Title: Proteins of Staphylococcus aureus kidney abscesses in mice, 4 days post infection [1-209 of 2096]

After systemic infection of mice with Staphylococcus aureus, the bacteria form abscesses in the kidney: a central staphylococcal community walled off by layers of recruited immune cells, mainly neutrophils. The abscess community was sampled from kidney sections by microLESA, a spatially targeted liquid surface extraction, and analysed by label-free LC-MS/MS. Both mouse and bacterial proteins were searched for.

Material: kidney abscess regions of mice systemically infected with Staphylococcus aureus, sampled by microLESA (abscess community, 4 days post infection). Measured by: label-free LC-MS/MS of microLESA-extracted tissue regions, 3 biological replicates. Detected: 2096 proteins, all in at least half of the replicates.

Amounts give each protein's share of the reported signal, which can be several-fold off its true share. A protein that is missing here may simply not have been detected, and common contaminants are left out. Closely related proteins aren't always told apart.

{"gene": "Actg1", "protein": "Actin, cytoplasmic 2", "matched species": "Mus musculus", "abundance (%)": 15}
{"gene": "Hbb-b1", "protein": "Hemoglobin subunit beta-1", "matched species": "Mus musculus", "abundance (%)": 7.7}
{"gene": "Hba", "protein": "Hemoglobin subunit alpha", "matched species": "Mus musculus", "abundance (%)": 6}
{"gene": "H1-2", "protein": "Histone H1.2", "matched species": "Mus musculus", "abundance (%)": 4}
{"gene": "H2ax", "protein": "Histone H2AX", "matched species": "Mus musculus", "abundance (%)": 3.8}
{"gene": "H2bc3", "protein": "Histone H2B type 1-B", "matched species": "Mus musculus", "abundance (%)": 2.1}
{"gene": "Fga", "protein": "Fibrinogen alpha chain", "matched species": "Mus musculus", "abundance (%)": 1.5}
{"gene": "Vim", "protein": "Vimentin", "matched species": "Mus musculus", "abundance (%)": 1.5}
{"gene": "H1-4", "protein": "Histone H1.4", "matched species": "Mus musculus", "abundance (%)": 1.4}
{"gene": "Dbi", "protein": "Acyl-CoA-binding protein", "matched species": "Mus musculus", "abundance (%)": 1.3}
{"gene": "Myh9", "protein": "Myosin-9", "matched species": "Mus musculus", "abundance (%)": 1.3}
{"gene": "H1-5", "protein": "Histone H1.5", "matched species": "Mus musculus", "abundance (%)": 1.2}
{"gene": "Gapdh", "protein": "Glyceraldehyde-3-phosphate dehydrogenase", "matched species": "Mus musculus", "abundance (%)": 0.86}
{"gene": "Tpm3-rs7", "protein": "Tropomyosin 3, related sequence 7", "matched species": "Mus musculus", "abundance (%)": 0.79}
{"gene": "Anxa1", "protein": "Annexin A1", "matched species": "Mus musculus", "abundance (%)": 0.79}
{"gene": "Ptma", "protein": "Prothymosin alpha", "matched species": "Mus musculus", "abundance (%)": 0.78}
{"gene": "H1-3", "protein": "Histone H1.3", "matched species": "Mus musculus", "abundance (%)": 0.77}
{"gene": "S100a9", "protein": "Protein S100-A9", "matched species": "Mus musculus", "abundance (%)": 0.77}
{"gene": "Eno1", "protein": "Alpha-enolase", "matched species": "Mus musculus", "abundance (%)": 0.75}
{"gene": "Hspa8", "protein": "Heat shock cognate 71 kDa protein", "matched species": "Mus musculus", "abundance (%)": 0.73}
{"gene": "Atp5f1a", "protein": "ATP synthase F(1) complex subunit alpha, mitochondrial", "matched species": "Mus musculus", "abundance (%)": 0.73}
{"gene": "Flna", "protein": "Filamin-A", "matched species": "Mus musculus", "abundance (%)": 0.7}
{"gene": "Hsp90ab1", "protein": "Heat shock protein HSP 90-beta", "matched species": "Mus musculus", "abundance (%)": 0.7}
{"gene": "Pkm", "protein": "Pyruvate kinase PKM", "matched species": "Mus musculus", "abundance (%)": 0.67}
{"gene": "Aldoa", "protein": "Fructose-bisphosphate aldolase A", "matched species": "Mus musculus", "abundance (%)": 0.65}
{"gene": "Pdia3", "protein": "Protein disulfide-isomerase A3", "matched species": "Mus musculus", "abundance (%)": 0.63}
{"gene": "Hspa5", "protein": "Endoplasmic reticulum chaperone BiP", "matched species": "Mus musculus", "abundance (%)": 0.52}
{"gene": "H4c1", "protein": "Histone H4", "matched species": "Mus musculus", "abundance (%)": 0.51}
{"gene": "Msn", "protein": "Moesin", "matched species": "Mus musculus", "abundance (%)": 0.48}
{"gene": "Tmsb4x", "protein": "Thymosin beta-4", "matched species": "Mus musculus", "abundance (%)": 0.47}
{"gene": "Ywhaz", "protein": "14-3-3 protein zeta/delta", "matched species": "Mus musculus", "abundance (%)": 0.47}
{"gene": "Pfn1", "protein": "Profilin-1", "matched species": "Mus musculus", "abundance (%)": 0.44}
{"gene": "Alb", "protein": "Albumin", "matched species": "Mus musculus", "abundance (%)": 0.42}
{"gene": "H2ac6/Hist1h2ap/Hist1h2an/…", "protein": "Histone H2A type 1-C", "matched species": "Mus musculus", "abundance (%)": 0.41}
{"gene": "Prdx5", "protein": "Peroxiredoxin-5, mitochondrial", "matched species": "Mus musculus", "abundance (%)": 0.38}
{"gene": "Ahnak", "protein": "AHNAK nucleoprotein", "matched species": "Mus musculus", "abundance (%)": 0.36}
{"gene": "Fth1", "protein": "Ferritin heavy chain", "matched species": "Mus musculus", "abundance (%)": 0.36}
{"gene": "Chil3", "protein": "Chitinase-like protein 3", "matched species": "Mus musculus", "abundance (%)": 0.36}
{"gene": "Tkt", "protein": "Transketolase", "matched species": "Mus musculus", "abundance (%)": 0.33}
{"gene": "Hnrnpa2b1", "protein": "Heterogeneous nuclear ribonucleoproteins A2/B1", "matched species": "Mus musculus", "abundance (%)": 0.33}
{"gene": "Tln1", "protein": "Talin-1", "matched species": "Mus musculus", "abundance (%)": 0.33}
{"gene": "H1-1", "protein": "Histone H1.1", "matched species": "Mus musculus", "abundance (%)": 0.31}
{"gene": "Tuba1b/Tuba1c", "protein": "Tubulin alpha-1B chain", "matched species": "Mus musculus", "abundance (%)": 0.3}
{"gene": "P4hb", "protein": "Protein disulfide-isomerase", "matched species": "Mus musculus", "abundance (%)": 0.3}
{"gene": "Lcp1", "protein": "Plastin-2", "matched species": "Mus musculus", "abundance (%)": 0.29}
{"gene": "Anxa2", "protein": "Annexin A2", "matched species": "Mus musculus", "abundance (%)": 0.27}
{"gene": "Eef1a1", "protein": "Elongation factor 1-alpha 1", "matched species": "Mus musculus", "abundance (%)": 0.27}
{"gene": "Aldob", "protein": "Fructose-bisphosphate aldolase B", "matched species": "Mus musculus", "abundance (%)": 0.27}
{"gene": "Arg1", "protein": "Arginase-1", "matched species": "Mus musculus", "abundance (%)": 0.27}
{"gene": "Cfl1", "protein": "Cofilin-1", "matched species": "Mus musculus", "abundance (%)": 0.26}
{"gene": "Actc1/Acta2/Actg2/…", "protein": "Actin, alpha cardiac muscle 1", "matched species": "Mus musculus", "abundance (%)": 0.26}
{"gene": "Fgb", "protein": "Fibrinogen beta chain", "matched species": "Mus musculus", "abundance (%)": 0.25}
{"gene": "Arhgdia", "protein": "Rho GDP-dissociation inhibitor 1", "matched species": "Mus musculus", "abundance (%)": 0.25}
{"gene": "Atp5f1b", "protein": "ATP synthase F(1) complex catalytic subunit beta, mitochondrial", "matched species": "Mus musculus", "abundance (%)": 0.23}
{"gene": "Vcp", "protein": "Transitional endoplasmic reticulum ATPase", "matched species": "Mus musculus", "abundance (%)": 0.23}
{"gene": "H2ac20/Hist2h2aa1", "protein": "Histone H2A type 2-C", "matched species": "Mus musculus", "abundance (%)": 0.23}
{"gene": "C3", "protein": "Complement C3", "matched species": "Mus musculus", "abundance (%)": 0.23}
{"gene": "Ldha", "protein": "L-lactate dehydrogenase A chain", "matched species": "Mus musculus", "abundance (%)": 0.22}
{"gene": "Fgg", "protein": "Fibrinogen gamma chain", "matched species": "Mus musculus", "abundance (%)": 0.22}
{"gene": "Ywhag", "protein": "14-3-3 protein gamma", "matched species": "Mus musculus", "abundance (%)": 0.21}
{"gene": "Tf", "protein": "Serotransferrin", "matched species": "Mus musculus", "abundance (%)": 0.21}
{"gene": "Hnrnpk", "protein": "Heterogeneous nuclear ribonucleoprotein K", "matched species": "Mus musculus", "abundance (%)": 0.21}
{"gene": "Tpm4", "protein": "Tropomyosin alpha-4 chain", "matched species": "Mus musculus", "abundance (%)": 0.21}
{"gene": "Hspd1", "protein": "60 kDa heat shock protein, mitochondrial", "matched species": "Mus musculus", "abundance (%)": 0.21}
{"gene": "Ppia", "protein": "Peptidyl-prolyl cis-trans isomerase A", "matched species": "Mus musculus", "abundance (%)": 0.2}
{"gene": "Tpi1", "protein": "Triosephosphate isomerase", "matched species": "Mus musculus", "abundance (%)": 0.2}
{"gene": "Ldhb", "protein": "L-lactate dehydrogenase B chain", "matched species": "Mus musculus", "abundance (%)": 0.19}
{"gene": "Ptms", "protein": "Parathymosin", "matched species": "Mus musculus", "abundance (%)": 0.18}
{"gene": "Hsp90b1", "protein": "Endoplasmin", "matched species": "Mus musculus", "abundance (%)": 0.17}
{"gene": "Ngp", "protein": "Neutrophilic granule protein", "matched species": "Mus musculus", "abundance (%)": 0.17}
{"gene": "Serpina3k", "protein": "Serine protease inhibitor A3K", "matched species": "Mus musculus", "abundance (%)": 0.17}
{"gene": "H2az2/H2az1", "protein": "Histone H2A.V", "matched species": "Mus musculus", "abundance (%)": 0.17}
{"gene": "Hnrnpu", "protein": "Heterogeneous nuclear ribonucleoprotein U", "matched species": "Mus musculus", "abundance (%)": 0.16}
{"gene": "Cald1", "protein": "Caldesmon 1", "matched species": "Mus musculus", "abundance (%)": 0.16}
{"gene": "Myl6", "protein": "Myosin light polypeptide 6", "matched species": "Mus musculus", "abundance (%)": 0.16}
{"gene": "Prdx1", "protein": "Peroxiredoxin-1", "matched species": "Mus musculus", "abundance (%)": 0.16}
{"gene": "Akr1a1", "protein": "Aldo-keto reductase family 1 member A1", "matched species": "Mus musculus", "abundance (%)": 0.16}
{"gene": "H1-0", "protein": "Histone H1.0", "matched species": "Mus musculus", "abundance (%)": 0.16}
{"gene": "Rplp2", "protein": "Large ribosomal subunit protein P2", "matched species": "Mus musculus", "abundance (%)": 0.16}
{"gene": "Anxa5", "protein": "Annexin A5", "matched species": "Mus musculus", "abundance (%)": 0.16}
{"gene": "Pgk1", "protein": "Phosphoglycerate kinase 1", "matched species": "Mus musculus", "abundance (%)": 0.15}
{"gene": "Ybx1", "protein": "Y-box-binding protein 1", "matched species": "Mus musculus", "abundance (%)": 0.15}
{"gene": "Lmna", "protein": "Prelamin-A/C", "matched species": "Mus musculus", "abundance (%)": 0.15}
{"gene": "Ncl", "protein": "Nucleolin", "matched species": "Mus musculus", "abundance (%)": 0.15}
{"gene": "Rpl7a", "protein": "Large ribosomal subunit protein eL8", "matched species": "Mus musculus", "abundance (%)": 0.15}
{"gene": "Hspe1", "protein": "10 kDa heat shock protein, mitochondrial", "matched species": "Mus musculus", "abundance (%)": 0.15}
{"gene": "Rrbp1", "protein": "Ribosome-binding protein 1", "matched species": "Mus musculus", "abundance (%)": 0.15}
{"gene": "Hnrnpa3", "protein": "Heterogeneous nuclear ribonucleoprotein A3", "matched species": "Mus musculus", "abundance (%)": 0.15}
{"gene": "Actbl2", "protein": "Beta-actin-like protein 2", "matched species": "Mus musculus", "abundance (%)": 0.14}
{"gene": "Hcls1", "protein": "Hematopoietic lineage cell-specific protein", "matched species": "Mus musculus", "abundance (%)": 0.14}
{"gene": "Tagln2", "protein": "Transgelin-2", "matched species": "Mus musculus", "abundance (%)": 0.14}
{"gene": "Hspa9", "protein": "Stress-70 protein, mitochondrial", "matched species": "Mus musculus", "abundance (%)": 0.14}
{"gene": "Etfb", "protein": "Electron transfer flavoprotein subunit beta", "matched species": "Mus musculus", "abundance (%)": 0.14}
{"gene": "Rpl6", "protein": "Large ribosomal subunit protein eL6", "matched species": "Mus musculus", "abundance (%)": 0.14}
{"gene": "Lmnb1", "protein": "Lamin-B1", "matched species": "Mus musculus", "abundance (%)": 0.14}
{"gene": "H3c2/H3c1/H3-3a/…", "protein": "Histone H3.2", "matched species": "Mus musculus", "abundance (%)": 0.14}
{"gene": "Sptan1", "protein": "Spectrin alpha chain, non-erythrocytic 1", "matched species": "Mus musculus", "abundance (%)": 0.14}
{"gene": "Ezr", "protein": "Ezrin", "matched species": "Mus musculus", "abundance (%)": 0.14}
{"gene": "Atp1a1", "protein": "Sodium/potassium-transporting ATPase subunit alpha-1", "matched species": "Mus musculus", "abundance (%)": 0.13}
{"gene": "Arpc1b", "protein": "Actin-related protein 2/3 complex subunit 1B", "matched species": "Mus musculus", "abundance (%)": 0.13}
{"gene": "Tubb4b/Tubb4a", "protein": "Tubulin beta-4B chain", "matched species": "Mus musculus", "abundance (%)": 0.13}
{"gene": "Actn4", "protein": "Alpha-actinin-4", "matched species": "Mus musculus", "abundance (%)": 0.13}
{"gene": "Hp", "protein": "Haptoglobin", "matched species": "Mus musculus", "abundance (%)": 0.13}
{"gene": "Gpi", "protein": "Glucose-6-phosphate isomerase", "matched species": "Mus musculus", "abundance (%)": 0.13}
{"gene": "Tmsb10", "protein": "Thymosin beta-10", "matched species": "Mus musculus", "abundance (%)": 0.13}
{"gene": "Nme2", "protein": "Nucleoside diphosphate kinase B", "matched species": "Mus musculus", "abundance (%)": 0.13}
{"gene": "Hpx", "protein": "Hemopexin", "matched species": "Mus musculus", "abundance (%)": 0.13}
{"gene": "Aco2", "protein": "Aconitate hydratase, mitochondrial", "matched species": "Mus musculus", "abundance (%)": 0.13}
{"gene": "Rpl7", "protein": "Large ribosomal subunit protein uL30", "matched species": "Mus musculus", "abundance (%)": 0.13}
{"gene": "Tpm3", "protein": "Tropomyosin 3, gamma", "matched species": "Mus musculus", "abundance (%)": 0.13}
{"gene": "Cox6b1", "protein": "Cytochrome c oxidase subunit 6B1", "matched species": "Mus musculus", "abundance (%)": 0.13}
{"gene": "Tgm2", "protein": "Protein-glutamine gamma-glutamyltransferase 2", "matched species": "Mus musculus", "abundance (%)": 0.13}
{"gene": "Cap1", "protein": "Adenylyl cyclase-associated protein 1", "matched species": "Mus musculus", "abundance (%)": 0.12}
{"gene": "Fn1", "protein": "Fibronectin", "matched species": "Mus musculus", "abundance (%)": 0.12}
{"gene": "Rps8", "protein": "Small ribosomal subunit protein eS8", "matched species": "Mus musculus", "abundance (%)": 0.12}
{"gene": "ACR79_12595", "protein": "MAP domain-containing protein", "matched species": "Staphylococcus aureus", "abundance (%)": 0.12}
{"gene": "Gbp2", "protein": "Guanylate-binding protein 2", "matched species": "Mus musculus", "abundance (%)": 0.12}
{"gene": "Eef2", "protein": "Elongation factor 2", "matched species": "Mus musculus", "abundance (%)": 0.11}
{"gene": "Mdh1", "protein": "Malate dehydrogenase, cytoplasmic", "matched species": "Mus musculus", "abundance (%)": 0.11}
{"gene": "Saa1", "protein": "Serum amyloid A-1 protein", "matched species": "Mus musculus", "abundance (%)": 0.11}
{"gene": "Coro1a", "protein": "Coronin-1A", "matched species": "Mus musculus", "abundance (%)": 0.11}
{"gene": "Hsp90aa1", "protein": "Heat shock protein HSP 90-alpha", "matched species": "Mus musculus", "abundance (%)": 0.11}
{"gene": "Tmpo", "protein": "Lamina-associated polypeptide 2, isoforms beta/delta/epsilon/gamma", "matched species": "Mus musculus", "abundance (%)": 0.11}
{"gene": "Arhgdib", "protein": "Rho GDP-dissociation inhibitor 2", "matched species": "Mus musculus", "abundance (%)": 0.11}
{"gene": "Rps14", "protein": "Small ribosomal subunit protein uS11", "matched species": "Mus musculus", "abundance (%)": 0.11}
{"gene": "Ywhah", "protein": "14-3-3 protein eta", "matched species": "Mus musculus", "abundance (%)": 0.11}
{"gene": "Taldo1", "protein": "Transaldolase", "matched species": "Mus musculus", "abundance (%)": 0.1}
{"gene": "Capg", "protein": "Macrophage-capping protein", "matched species": "Mus musculus", "abundance (%)": 0.1}
{"gene": "Gsn", "protein": "Gelsolin", "matched species": "Mus musculus", "abundance (%)": 0.1}
{"gene": "Hmgb2", "protein": "High mobility group protein B2", "matched species": "Mus musculus", "abundance (%)": 0.1}
{"gene": "Pgam1", "protein": "Phosphoglycerate mutase 1", "matched species": "Mus musculus", "abundance (%)": 0.1}
{"gene": "Apoa4", "protein": "Apolipoprotein A-IV", "matched species": "Mus musculus", "abundance (%)": 0.1}
{"gene": "Mdh2", "protein": "Malate dehydrogenase, mitochondrial", "matched species": "Mus musculus", "abundance (%)": 0.1}
{"gene": "Atp5pf", "protein": "ATP synthase peripheral stalk subunit F6, mitochondrial", "matched species": "Mus musculus", "abundance (%)": 0.1}
{"gene": "Ywhab", "protein": "14-3-3 protein beta/alpha", "matched species": "Mus musculus", "abundance (%)": 0.098}
{"gene": "Spp1", "protein": "Osteopontin", "matched species": "Mus musculus", "abundance (%)": 0.096}
{"gene": "Serpinh1", "protein": "Serpin H1", "matched species": "Mus musculus", "abundance (%)": 0.094}
{"gene": "Aldh2", "protein": "Aldehyde dehydrogenase, mitochondrial", "matched species": "Mus musculus", "abundance (%)": 0.094}
{"gene": "Pgd", "protein": "6-phosphogluconate dehydrogenase, decarboxylating", "matched species": "Mus musculus", "abundance (%)": 0.091}
{"gene": "Plec", "protein": "Plectin", "matched species": "Mus musculus", "abundance (%)": 0.091}
{"gene": "Pzp", "protein": "Pregnancy zone protein", "matched species": "Mus musculus", "abundance (%)": 0.091}
{"gene": "Clu", "protein": "Clusterin", "matched species": "Mus musculus", "abundance (%)": 0.09}
{"gene": "Sptbn1", "protein": "Spectrin beta chain, non-erythrocytic 1", "matched species": "Mus musculus", "abundance (%)": 0.089}
{"gene": "Tubb5", "protein": "Tubulin beta-5 chain", "matched species": "Mus musculus", "abundance (%)": 0.088}
{"gene": "Rpl4", "protein": "Large ribosomal subunit protein uL4", "matched species": "Mus musculus", "abundance (%)": 0.088}
{"gene": "Lsp1", "protein": "Lymphocyte-specific protein 1", "matched species": "Mus musculus", "abundance (%)": 0.086}
{"gene": "Rpsa", "protein": "Small ribosomal subunit protein uS2", "matched species": "Mus musculus", "abundance (%)": 0.085}
{"gene": "Iqgap1", "protein": "Ras GTPase-activating-like protein IQGAP1", "matched species": "Mus musculus", "abundance (%)": 0.085}
{"gene": "Ywhaq", "protein": "14-3-3 protein theta", "matched species": "Mus musculus", "abundance (%)": 0.083}
{"gene": "Rpl8", "protein": "Large ribosomal subunit protein uL2", "matched species": "Mus musculus", "abundance (%)": 0.083}
{"gene": "Hnrnpa1", "protein": "Heterogeneous nuclear ribonucleoprotein A1", "matched species": "Mus musculus", "abundance (%)": 0.083}
{"gene": "Rps3", "protein": "Small ribosomal subunit protein uS3", "matched species": "Mus musculus", "abundance (%)": 0.082}
{"gene": "Nherf1", "protein": "Na(+)/H(+) exchange regulatory cofactor NHE-RF1", "matched species": "Mus musculus", "abundance (%)": 0.082}
{"gene": "Glud1", "protein": "Glutamate dehydrogenase 1, mitochondrial", "matched species": "Mus musculus", "abundance (%)": 0.081}
{"gene": "Rpl13", "protein": "Large ribosomal subunit protein eL13", "matched species": "Mus musculus", "abundance (%)": 0.081}
{"gene": "Tpm1", "protein": "Tropomyosin 1, alpha", "matched species": "Mus musculus", "abundance (%)": 0.081}
{"gene": "Ftl1", "protein": "Ferritin light chain 1", "matched species": "Mus musculus", "abundance (%)": 0.081}
{"gene": "Clic1", "protein": "Chloride intracellular channel protein 1", "matched species": "Mus musculus", "abundance (%)": 0.078}
{"gene": "Rab11b/Rab11a", "protein": "Ras-related protein Rab-11B", "matched species": "Mus musculus", "abundance (%)": 0.078}
{"gene": "Marcks", "protein": "Myristoylated alanine-rich C-kinase substrate", "matched species": "Mus musculus", "abundance (%)": 0.077}
{"gene": "Apoa1", "protein": "Apolipoprotein A-I", "matched species": "Mus musculus", "abundance (%)": 0.077}
{"gene": "Ltf", "protein": "Lactotransferrin", "matched species": "Mus musculus", "abundance (%)": 0.077}
{"gene": "Map4", "protein": "Microtubule-associated protein 4", "matched species": "Mus musculus", "abundance (%)": 0.075}
{"gene": "Rps18", "protein": "Small ribosomal subunit protein uS13", "matched species": "Mus musculus", "abundance (%)": 0.075}
{"gene": "G6pdx", "protein": "Glucose-6-phosphate 1-dehydrogenase X", "matched species": "Mus musculus", "abundance (%)": 0.075}
{"gene": "Ass1", "protein": "Argininosuccinate synthase", "matched species": "Mus musculus", "abundance (%)": 0.075}
{"gene": "Uba1", "protein": "Ubiquitin-like modifier-activating enzyme 1", "matched species": "Mus musculus", "abundance (%)": 0.074}
{"gene": "F13a1", "protein": "Coagulation factor XIII A chain", "matched species": "Mus musculus", "abundance (%)": 0.074}
{"gene": "Atp6v1g1", "protein": "V-type proton ATPase subunit G 1", "matched species": "Mus musculus", "abundance (%)": 0.073}
{"gene": "Pdia6", "protein": "Protein disulfide-isomerase A6", "matched species": "Mus musculus", "abundance (%)": 0.071}
{"gene": "Rpl18", "protein": "Large ribosomal subunit protein eL18", "matched species": "Mus musculus", "abundance (%)": 0.071}
{"gene": "Dync1i2", "protein": "Cytoplasmic dynein 1 intermediate chain 2", "matched species": "Mus musculus", "abundance (%)": 0.071}
{"gene": "Idh1", "protein": "Isocitrate dehydrogenase [NADP] cytoplasmic", "matched species": "Mus musculus", "abundance (%)": 0.071}
{"gene": "Prdx6", "protein": "Peroxiredoxin-6", "matched species": "Mus musculus", "abundance (%)": 0.071}
{"gene": "Rpl23a", "protein": "Large ribosomal subunit protein uL23", "matched species": "Mus musculus", "abundance (%)": 0.07}
{"gene": "Stip1", "protein": "Stress-induced-phosphoprotein 1", "matched species": "Mus musculus", "abundance (%)": 0.07}
{"gene": "Flnb", "protein": "Filamin-B", "matched species": "Mus musculus", "abundance (%)": 0.07}
{"gene": "Rpl22", "protein": "Large ribosomal subunit protein eL22", "matched species": "Mus musculus", "abundance (%)": 0.068}
{"gene": "Pdia4", "protein": "Protein disulfide-isomerase A4", "matched species": "Mus musculus", "abundance (%)": 0.068}
{"gene": "Eef1d", "protein": "Elongation factor 1-delta", "matched species": "Mus musculus", "abundance (%)": 0.068}
{"gene": "Lta4h", "protein": "Leukotriene A-4 hydrolase", "matched species": "Mus musculus", "abundance (%)": 0.067}
{"gene": "Ckap4", "protein": "Cytoskeleton-associated protein 4", "matched species": "Mus musculus", "abundance (%)": 0.064}
{"gene": "Nipbl", "protein": "Nipped-B-like protein", "matched species": "Mus musculus", "abundance (%)": 0.063}
{"gene": "Khsrp", "protein": "Far upstream element-binding protein 2", "matched species": "Mus musculus", "abundance (%)": 0.063}
{"gene": "Col6a3", "protein": "Collagen alpha-3(VI) chain", "matched species": "Mus musculus", "abundance (%)": 0.06}
{"gene": "Lrp2", "protein": "Low-density lipoprotein receptor-related protein 2", "matched species": "Mus musculus", "abundance (%)": 0.06}
{"gene": "Macroh2a1", "protein": "Core histone macro-H2A.1", "matched species": "Mus musculus", "abundance (%)": 0.06}
{"gene": "Itih4", "protein": "Inter alpha-trypsin inhibitor, heavy chain 4", "matched species": "Mus musculus", "abundance (%)": 0.059}
{"gene": "Pabpc1", "protein": "Polyadenylate-binding protein 1", "matched species": "Mus musculus", "abundance (%)": 0.059}
{"gene": "Ca2", "protein": "Carbonic anhydrase 2", "matched species": "Mus musculus", "abundance (%)": 0.058}
{"gene": "Ndrg1", "protein": "Protein NDRG1", "matched species": "Mus musculus", "abundance (%)": 0.058}
{"gene": "Hmgb1", "protein": "High mobility group protein B1", "matched species": "Mus musculus", "abundance (%)": 0.058}
{"gene": "Rps3a", "protein": "Small ribosomal subunit protein eS1", "matched species": "Mus musculus", "abundance (%)": 0.058}
{"gene": "Mpo", "protein": "Myeloperoxidase", "matched species": "Mus musculus", "abundance (%)": 0.058}
{"gene": "Ahcy", "protein": "Adenosylhomocysteinase", "matched species": "Mus musculus", "abundance (%)": 0.057}
{"gene": "Myl12b", "protein": "Myosin regulatory light chain 12B", "matched species": "Mus musculus", "abundance (%)": 0.057}
{"gene": "Pygl", "protein": "Glycogen phosphorylase, liver form", "matched species": "Mus musculus", "abundance (%)": 0.056}
{"gene": "Rps20", "protein": "Small ribosomal subunit protein uS10", "matched species": "Mus musculus", "abundance (%)": 0.056}
{"gene": "Serpina1b", "protein": "Alpha-1-antitrypsin 1-2", "matched species": "Mus musculus", "abundance (%)": 0.055}
{"gene": "Hnrnph1", "protein": "Heterogeneous nuclear ribonucleoprotein H", "matched species": "Mus musculus", "abundance (%)": 0.055}
{"gene": "Acat1", "protein": "Acetyl-CoA acetyltransferase, mitochondrial", "matched species": "Mus musculus", "abundance (%)": 0.055}
{"gene": "Hnrnpm", "protein": "Heterogeneous nuclear ribonucleoprotein M", "matched species": "Mus musculus", "abundance (%)": 0.055}
{"gene": "emp", "protein": "Extracellular matrix protein-binding protein emp", "matched species": "Staphylococcus aureus", "abundance (%)": 0.055}
{"gene": "Rps27a/Uba52/Ubb/…", "protein": "Ubiquitin-ribosomal protein eS31 fusion protein", "matched species": "Mus musculus", "abundance (%)": 0.055}
{"gene": "Mtpn", "protein": "Myotrophin", "matched species": "Mus musculus", "abundance (%)": 0.054}
{"gene": "Nampt", "protein": "Nicotinamide phosphoribosyltransferase", "matched species": "Mus musculus", "abundance (%)": 0.053}
{"gene": "Anxa3", "protein": "Annexin A3", "matched species": "Mus musculus", "abundance (%)": 0.052}
{"gene": "Sfpq", "protein": "Splicing factor, proline- and glutamine-rich", "matched species": "Mus musculus", "abundance (%)": 0.052}
{"gene": "Ptpn6", "protein": "Tyrosine-protein phosphatase non-receptor type 6", "matched species": "Mus musculus", "abundance (%)": 0.052}

Cytoplasmic actin and several linker and core histones rank very high, which fits a lesion packed with nucleated immune cells. Myeloid proteins such as S100-A9, annexin A1, chitinase-like protein 3, arginase-1 and plastin-2 appear among the most abundant proteins, along with hemoglobin and fibrinogen from blood and clot.